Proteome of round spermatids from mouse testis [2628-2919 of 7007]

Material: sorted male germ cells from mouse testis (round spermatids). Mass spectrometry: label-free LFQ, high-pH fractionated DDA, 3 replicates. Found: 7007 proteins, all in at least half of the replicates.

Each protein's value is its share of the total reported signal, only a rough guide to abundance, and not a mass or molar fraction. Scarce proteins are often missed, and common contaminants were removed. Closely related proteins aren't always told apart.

- 5'-AMP-activated protein kinase subunit gamma-2 (Prkag2)	38 ppm
- Solute carrier family 38 member 10 (Slc38a10)	38 ppm
- Spliceosome-associated protein CWC27 homolog (Cwc27)	38 ppm
- Metal transporter CNNM4 (Cnnm4)	38 ppm
- Proline-, glutamic acid- and leucine-rich protein 1 (Pelp1)	38 ppm
- General transcription factor IIH subunit 3 (Gtf2h3)	38 ppm
- Borealin (Cdca8)	38 ppm
- Zinc finger MYND domain-containing protein 15 (Zmynd15)	38 ppm
- Protein NEDD1 (Nedd1)	37 ppm
- Mannose-1-phosphate guanylyltransferase regulatory subunit alpha (Gmppa)	37 ppm
- Striatin-3 (Strn3)	37 ppm
- Bromodomain-containing protein 4 (Brd4)	37 ppm
- PHD finger protein 1 (Phf1)	37 ppm
- Mesoderm induction early response protein 3 (Mier3)	37 ppm
- Transmembrane emp24 domain-containing protein 3 (Tmed3)	37 ppm
- Ankyrin repeat and LEM domain-containing protein 2 (Ankle2)	37 ppm
- Adenine phosphoribosyltransferase (Aprt)	37 ppm
- CLIP-associating protein 1 (Clasp1)	37 ppm
- 17S U2 SnRNP complex component HTATSF1 (Htatsf1)	37 ppm
- AP-3 complex subunit mu-1 (Ap3m1)	37 ppm
- Vacuolar ATPase assembly protein VMA22 (Vma22)	37 ppm
- Peroxisomal membrane protein PEX13 (Pex13)	37 ppm
- Lanosterol synthase (Lss)	37 ppm
- Aspartate--tRNA ligase, mitochondrial (Dars2)	37 ppm
- Ubiquitin-associated domain-containing protein 2 (Ubac2)	37 ppm
- Centrosomal protein of 41 kDa (Cep41)	37 ppm
- Catalase (Cat)	37 ppm
- Mitotic checkpoint serine/threonine-protein kinase BUB1 beta (Bub1b)	37 ppm
- Annexin A7 (Anxa7)	37 ppm
- Lysocardiolipin acyltransferase 1 (Lclat1)	37 ppm
- Tumor protein p63-regulated gene 1-like protein (Tprg1l)	37 ppm
- Calpain small subunit 1 (Capns1)	37 ppm
- AH receptor-interacting protein (Aip)	37 ppm
- Lysine-specific demethylase 5B (Kdm5b)	37 ppm
- Methionine adenosyltransferase 2 subunit beta (Mat2b)	37 ppm
- Profilin-3 (Pfn3)	37 ppm
- Protein PRRC1 (Prrc1)	37 ppm
- Vacuolar protein sorting-associated protein 52 homolog (Vps52)	37 ppm
- Regulator of microtubule dynamics protein 3 (Rmdn3)	37 ppm
- Transcription factor 20 (Tcf20)	37 ppm
- Dynein axonemal assembly factor 11 (Dnaaf11)	36 ppm
- Charged multivesicular body protein 5 (Chmp5)	36 ppm
- Tubulin beta-5 chain (Tubb5)	36 ppm
- Ras-related protein Rab-8B (Rab8b)	36 ppm
- Oxysterol-binding protein-related protein 1 (Osbpl1a)	36 ppm
- Ankyrin repeat domain-containing protein 45 (Ankrd45)	36 ppm
- Vacuolar fusion protein CCZ1 homolog (Ccz1)	36 ppm
- Gamma-glutamyl hydrolase (Ggh)	36 ppm
- Arginine/serine-rich coiled-coil protein 2 (Rsrc2)	36 ppm
- Selenide, water dikinase 1 (Sephs1)	36 ppm
- General transcription factor 3C polypeptide 4 (Gtf3c4)	36 ppm
- ATP synthase F(1) complex subunit epsilon, mitochondrial (Atp5f1e)	36 ppm
- Protein PBDC1 (Pbdc1)	36 ppm
- Vacuolar protein-sorting-associated protein 36 (Vps36)	36 ppm
- Protein Daple (Ccdc88c)	36 ppm
- Rho GTPase-activating protein 1 (Arhgap1)	36 ppm
- Interleukin-1 receptor-associated kinase 1-binding protein 1 (Irak1bp1)	36 ppm
- Calicin (Ccin)	36 ppm
- SRA stem-loop-interacting RNA-binding protein, mitochondrial (Slirp)	36 ppm
- Serine/threonine-protein kinase 25 (Stk25)	36 ppm
- Zinc finger C3HC-type protein 1 (Zc3hc1)	36 ppm
- Zinc finger CCCH domain-containing protein 4 (Zc3h4)	36 ppm
- Histone H2A-like 1 (H2al1a)	36 ppm
- TBC1 domain family member 23 (Tbc1d23)	36 ppm
- G-rich sequence factor 1 (Grsf1)	36 ppm
- Exocyst complex component 3 (Exoc3)	36 ppm
- ER membrane protein complex subunit 8 (Emc8)	36 ppm
- Decapping and exoribonuclease protein (Dxo)	36 ppm
- 5-oxoprolinase (Oplah)	36 ppm
- Forkhead box protein K1 (Foxk1)	36 ppm
- Protein DDI1 homolog 2 (Ddi2)	36 ppm
- Deleted in lung and esophageal cancer protein 1 homolog (Dlec1)	36 ppm
- SRSF protein kinase 2 (Srpk2)	36 ppm
- MICOS complex subunit MIC13 (Micos13)	36 ppm
- IQ and AAA domain-containing protein 1-like (Iqca1l)	36 ppm
- Integrator complex subunit 3 (Ints3)	36 ppm
- NADH dehydrogenase [ubiquinone] 1 beta subcomplex subunit 6 (Ndufb6)	36 ppm
- PACRG-like protein (Pacrgl)	36 ppm
- MICOS complex subunit Mic26 (Apoo)	36 ppm
- Serine/threonine-protein kinase 4 (Stk4)	36 ppm
- Beta-galactosidase-1-like protein (Glb1l)	35 ppm
- Cytochrome c oxidase subunit 3 (mt-Co3/Cerk)	35 ppm
- Actin-related protein T2 (Actrt2)	35 ppm
- Protein enabled homolog (Enah)	35 ppm
- UDP-N-acetylhexosamine pyrophosphorylase (Uap1)	35 ppm
- AP2-associated protein kinase 1 (Aak1)	35 ppm
- BRISC and BRCA1-A complex member 1 (Babam1)	35 ppm
- CST complex subunit CTC1 (Ctc1)	35 ppm
- Dihydroxyacetone phosphate acyltransferase (Gnpat)	35 ppm
- Developmentally-regulated GTP-binding protein 2 (Drg2)	35 ppm
- Vacuolar protein sorting-associated protein 51 homolog (Vps51)	35 ppm
- Spermatogenesis-defective protein 39 homolog (Vipas39)	35 ppm
- Heat shock 70 kDa protein 1-like (Hspa1l)	35 ppm
- Dyslexia-associated protein KIAA0319-like protein (Kiaa0319l)	35 ppm
- Dystrophin (Dmd)	35 ppm
- PCI domain-containing protein 2 (Pcid2)	35 ppm
- Structure-specific endonuclease subunit SLX4 (Slx4)	35 ppm
- Small COPII coat GTPase SAR1A (Sar1a)	35 ppm
- Galectin-1 (Lgals1)	35 ppm
- Coiled-coil and C2 domain-containing protein 1B (Cc2d1b)	35 ppm
- tRNA (guanine(27)-N(2))-dimethyltransferase (Trmt1l)	35 ppm
- Ubiquitin domain-containing protein UBFD1 (Ubfd1)	35 ppm
- RalBP1-associated Eps domain-containing protein 1 (Reps1)	35 ppm
- Serine/threonine-protein kinase TBK1 (Tbk1)	35 ppm
- ATP-dependent RNA helicase DHX29 (Dhx29)	35 ppm
- Protein HGH1 homolog (Hgh1)	34 ppm
- Mediator of RNA polymerase II transcription subunit 18 (Med18)	34 ppm
- ADP-ribosylation factor-binding protein GGA2 (Gga2)	34 ppm
- Serine beta-lactamase-like protein LACTB, mitochondrial (Lactb)	34 ppm
- GPI ethanolamine phosphate transferase 3, catalytic subunit (Pigo)	34 ppm
- Actin-related protein 2/3 complex subunit 3 (Arpc3)	34 ppm
- Mitotic spindle assembly checkpoint protein MAD2A (Mad2l1)	34 ppm
- ATP-dependent RNA helicase DDX18 (Ddx18)	34 ppm
- Pre-mRNA-processing factor 39 (Prpf39)	34 ppm
- V-type proton ATPase subunit d 1 (Atp6v0d1)	34 ppm
- SPRY domain-containing protein 7 (Spryd7)	34 ppm
- Neurofilament medium polypeptide (Nefm)	34 ppm
- ADP-ribosylation factor-binding protein GGA1 (Gga1)	34 ppm
- Transmembrane protein 33 (Tmem33)	34 ppm
- dCTP pyrophosphatase 1 (Dctpp1)	34 ppm
- Signal recognition particle 19 kDa protein (Srp19)	34 ppm
- Golgi SNAP receptor complex member 1 (Gosr1)	34 ppm
- A-kinase anchor protein 10, mitochondrial (Akap10)	34 ppm
- Uncharacterized protein C1orf50 homolog (Q5EBG8)	34 ppm
- Zinc finger CCCH-type antiviral protein 1 (Zc3hav1)	34 ppm, detected in 2 of 3
- ADP-ribosylation factor GTPase-activating protein 1 (Arfgap1)	34 ppm
- ATP-dependent zinc metalloprotease YME1L1 (Yme1l1)	34 ppm
- Histone H2A-Bbd type 1 (H2ab1)	34 ppm
- Serine/Arginine-related protein 53 (Rsrc1)	34 ppm
- E3 ubiquitin-protein ligase HACE1 (Hace1)	34 ppm
- cAMP-regulated phosphoprotein 19 (Arpp19)	34 ppm
- Alpha-mannosidase 2C1 (Man2c1)	34 ppm
- Centriolin (Cntrl)	34 ppm
- Rab GDP dissociation inhibitor alpha (Gdi1)	34 ppm
- Pre-mRNA-splicing regulator WTAP (Wtap)	34 ppm
- Lysophosphatidic acid phosphatase type 6 (Acp6)	34 ppm
- Torsin-1A-interacting protein 1 (Tor1aip1)	34 ppm
- ATR-interacting protein (Atrip)	34 ppm
- Ras-related protein Rab-24 (Rab24)	34 ppm
- Protein farnesyltransferase/geranylgeranyltransferase type-1 subunit alpha (Fnta)	34 ppm
- Pyruvate dehydrogenase E1 component subunit alpha, somatic form, mitochondrial (Pdha1)	34 ppm
- Tetratricopeptide repeat protein 33 (Ttc33)	34 ppm
- X-linked lymphocyte-regulated protein 3B (Xlr3b/Xlr3c)	34 ppm
- NUT family member 1 (Nutm1)	34 ppm
- Optineurin (Optn)	34 ppm
- RWD domain-containing protein 4 (Rwdd4)	33 ppm
- Amyloid beta precursor like protein 2 (Aplp2)	33 ppm
- Isochorismatase domain-containing protein 1 (Isoc1)	33 ppm
- WD and tetratricopeptide repeats protein 1 (Wdtc1)	33 ppm
- Epsin-2 (Epn2)	33 ppm
- Talin-2 (Tln2)	33 ppm
- Peroxisomal biogenesis factor 3 (Pex3)	33 ppm
- Ran-binding protein 10 (Ranbp10)	33 ppm
- BET1 homolog (Bet1)	33 ppm
- IQ motif and SEC7 domain-containing protein 1 (Iqsec1)	33 ppm
- Ectonucleoside triphosphate diphosphohydrolase 4 (Entpd4)	33 ppm
- Gamma-tubulin complex component 3 (Tubgcp3)	33 ppm
- Zinc finger FYVE domain-containing protein 16 (Zfyve16)	33 ppm
- Telomerase RNA component interacting RNase (Trir)	33 ppm
- UBX domain-containing protein 11 (Ubxn11)	33 ppm
- NAD(P)H oxidoreductase RTN4IP1, mitochondrial (Rtn4ip1)	33 ppm
- Centriolar coiled-coil protein of 110 kDa (Ccp110)	33 ppm
- Msx2-interacting protein (Spen)	33 ppm
- Set1/Ash2 histone methyltransferase complex subunit ASH2 (Ash2l)	33 ppm
- Ras-related protein Rab-22A (Rab22a)	33 ppm
- Large subunit GTPase 1 homolog (Lsg1)	33 ppm
- Exportin-6 (Xpo6)	33 ppm
- Ras-related protein Rab-5C (Rab5c)	33 ppm
- Adenosine 5'-monophosphoramidase HINT3 (Hint3)	33 ppm
- Kinesin-like protein KIF20A (Kif20a)	33 ppm
- ADP-dependent glucokinase (Adpgk)	33 ppm
- DnaJ homolog subfamily A member 3, mitochondrial (Dnaja3)	33 ppm
- F-box-like/WD repeat-containing protein TBL1XR1 (Tbl1xr1)	33 ppm
- Tubulin-specific chaperone E (Tbce)	33 ppm
- Transcription factor p65 (Rela)	33 ppm
- Mitotic checkpoint serine/threonine-protein kinase BUB1 (Bub1)	33 ppm
- Golgi SNAP receptor complex member 2 (Gosr2)	33 ppm
- Protein kinase C and casein kinase substrate in neurons protein 2 (Pacsin2)	33 ppm
- Acyl-CoA dehydrogenase family member 10 (Acad10)	33 ppm
- Transmembrane protein 263 (Tmem263)	33 ppm
- tRNA N6-adenosine threonylcarbamoyltransferase (Osgep)	33 ppm
- F-box only protein 30 (Fbxo30)	33 ppm
- Vacuolar protein-sorting-associated protein 25 (Vps25)	33 ppm
- Sepiapterin reductase (Spr)	33 ppm
- Lysozyme-like protein 6 (Lyzl6)	33 ppm
- Sterol carrier protein 2 (Scp2)	33 ppm
- Coiled-coil domain-containing protein 97 (Ccdc97)	32 ppm
- EARP and GARP complex-interacting protein 1 (Eipr1)	32 ppm
- ATP synthase subunit s, mitochondrial (Dmac2l)	32 ppm
- Atlastin-3 (Atl3)	32 ppm
- Phosphatidylinositol-3,5-bisphosphate 3-phosphatase MTMR3 (Mtmr3)	32 ppm
- Hydroxymethylglutaryl-CoA synthase, mitochondrial (Hmgcs2)	32 ppm
- RNA polymerase II-associated protein 1 (Rpap1)	32 ppm
- CCR4-NOT transcription complex subunit 11 (Cnot11)	32 ppm
- Farnesyl pyrophosphate synthase (Fdps)	32 ppm
- FLYWCH-type zinc finger-containing protein 1 (Flywch1)	32 ppm
- Acyl-CoA dehydrogenase family member 11 (Acad11)	32 ppm
- Decreased expression in renal and prostate cancer protein (Derpc)	32 ppm
- Dimethyladenosine transferase 1, mitochondrial (Tfb1m)	32 ppm
- Thioredoxin domain-containing protein 9 (Txndc9)	32 ppm
- Aurora kinase A (Aurka)	32 ppm
- Rho guanine nucleotide exchange factor 1 (Arhgef1)	32 ppm
- Coiled-coil domain-containing protein 25 (Ccdc25)	32 ppm
- Phosphatidylinositol-3,5-bisphosphate 3-phosphatase MTMR2 (Mtmr2)	32 ppm
- Medium-chain specific acyl-CoA dehydrogenase, mitochondrial (Acadm)	32 ppm
- S-adenosylhomocysteine hydrolase-like protein 1 (Ahcyl1)	32 ppm
- Periphilin-1 (Pphln1)	32 ppm
- Protein strawberry notch homolog 2 (Sbno2)	32 ppm
- PIH1 domain-containing protein 2 (Pih1d2)	32 ppm
- Integrin-linked kinase-associated serine/threonine phosphatase 2C (Ilkap)	32 ppm
- 14-3-3 protein gamma (Ywhag)	32 ppm
- MHC class II regulatory factor RFX1 (Rfx1)	32 ppm
- E3 SUMO-protein ligase PIAS2 (Pias2)	32 ppm
- AMP deaminase 2 (Ampd2)	32 ppm
- Acetyl-coenzyme A transporter 1 (Slc33a1)	32 ppm
- UPF0696 protein C11orf68 homolog (Bles03)	32 ppm
- Adenosine 5'-monophosphoramidase HINT2 (Hint2)	32 ppm
- Protein SIX6OS1 (Six6os1)	32 ppm
- Ribosomal protein S6 kinase alpha-1 (Rps6ka1)	32 ppm
- ADP/ATP translocase 1 (Slc25a4)	32 ppm
- Large ribosomal subunit protein mL39 (Mrpl39)	32 ppm
- Snurportin-1 (Snupn)	32 ppm
- Zinc finger MYM-type protein 4 (Zmym4)	32 ppm
- Polyribonucleotide 5'-hydroxyl-kinase Clp1 (Clp1)	32 ppm
- Diphosphoinositol polyphosphate phosphohydrolase 1 (Nudt3)	32 ppm
- TBC1 domain family member 8B (Tbc1d8b)	32 ppm
- Alanine--tRNA ligase, mitochondrial (Aars2)	32 ppm
- Protein angel homolog 1 (Angel1)	32 ppm
- Syntaxin-5 (Stx5)	32 ppm
- Proteasome assembly chaperone 3 (Psmg3)	32 ppm
- NmrA-like family domain-containing protein 1 (Nmral1)	32 ppm
- Protein pelota homolog (Pelo)	31 ppm
- Serine/threonine-protein phosphatase 2A 56 kDa regulatory subunit epsilon isoform (Ppp2r5e)	31 ppm
- Sulfhydryl oxidase 2 (Qsox2)	31 ppm
- tRNA wybutosine-synthesizing protein 5 (Tyw5)	31 ppm
- Sorting nexin-9 (Snx9)	31 ppm
- Protein transport protein Sec23B (Sec23b)	31 ppm
- Ras-related protein Rab-36 (Rab36)	31 ppm
- Small ribosomal subunit protein mS31 (Mrps31)	31 ppm
- Mitochondrial peptide methionine sulfoxide reductase (Msra)	31 ppm
- Plakophilin-4 (Pkp4)	31 ppm
- Protein PALS2 (Pals2)	31 ppm
- Lysine-specific demethylase 5A (Kdm5a)	31 ppm
- Nucleoporin Nup43 (Nup43)	31 ppm
- Titin (Ttn)	31 ppm
- Poly [ADP-ribose] polymerase 2 (Parp2)	31 ppm
- Insulin-like peptide INSL6 (Insl6)	31 ppm
- Transcription initiation factor IIA subunit 1 (Gtf2a1)	31 ppm
- Vacuolar protein sorting-associated protein 37A (Vps37a)	31 ppm
- Zonadhesin (Zan)	31 ppm
- Glucosaminyl-phosphatidylinositol-acyltransferase PIGW (Pigw)	31 ppm
- X-linked lymphocyte-regulated protein 5C (Xlr5c)	31 ppm
- Dynein light chain roadblock-type 1 (Dynlrb1)	31 ppm
- Probable RNA/DNA demethylase ALKBH6 (Alkbh6)	31 ppm
- Ufm1-specific protease 2 (Ufsp2)	31 ppm
- Phosphatidylcholine transfer protein (Pctp)	31 ppm
- Pescadillo homolog (Pes1)	31 ppm
- Striatin (Strn)	31 ppm
- Outer kinetochore KNL1 complex subunit KNL1 (Knl1)	31 ppm
- Amine oxidase [flavin-containing] A (Maoa)	31 ppm
- Protein CutA (Cuta)	31 ppm
- ATP-dependent RNA helicase DDX24 (Ddx24)	31 ppm
- Focadhesin (Focad)	31 ppm
- RRP12-like protein (Rrp12)	31 ppm
- Cilia- and flagella-associated protein 74 (Cfap74)	31 ppm
- Ragulator complex protein LAMTOR5 (Lamtor5)	31 ppm
- Sperm-associated antigen 8 (Spag8)	31 ppm
- ADP/ATP translocase 2 (Slc25a5)	31 ppm
- Proteasome activator complex subunit 2 (Psme2)	31 ppm
- RING finger protein 32 (Rnf32)	31 ppm
- Vacuolar protein sorting-associated protein 37C (Vps37c)	31 ppm
- Transcriptional regulator protein Pur-beta (Purb)	30 ppm
- Enolase-phosphatase E1 (Enoph1)	30 ppm
- Kinesin-like protein KIF1B (Kif1b)	30 ppm
- Glutathione S-transferase theta-2 (Gstt2)	30 ppm
- BBSome complex member BBS5 (Bbs5)	30 ppm
- mRNA-capping enzyme (Rngtt)	30 ppm
- Kinesin-like protein KIF22 (Kif22)	30 ppm
- Vesicle transport through interaction with t-SNAREs homolog 1B (Vti1b)	30 ppm
- Nuclear receptor corepressor 1 (Ncor1)	30 ppm
- Myotubularin-related protein 5 (Sbf1)	30 ppm
- General transcription factor 3C polypeptide 1 (Gtf3c1)	30 ppm
- Signal peptide peptidase-like 2B (Sppl2b)	30 ppm
- DNA excision repair protein ERCC-1 (Ercc1)	30 ppm
- [Pyruvate dehydrogenase (acetyl-transferring)] kinase isozyme 3, mitochondrial (Pdk3)	30 ppm
- DNA-directed RNA polymerase II subunit RPB9 (Polr2i)	30 ppm
- DNA repair endonuclease XPF (Ercc4)	30 ppm
- Tetratricopeptide repeat protein 1 (Ttc1)	30 ppm
- mRNA-decapping enzyme 1B (Dcp1b)	30 ppm
- Large ribosomal subunit protein mL46 (Mrpl46)	30 ppm
- CCR4-NOT transcription complex subunit 2 (Cnot2)	30 ppm
- E3 ubiquitin-protein ligase MARCHF6 (Marchf6)	30 ppm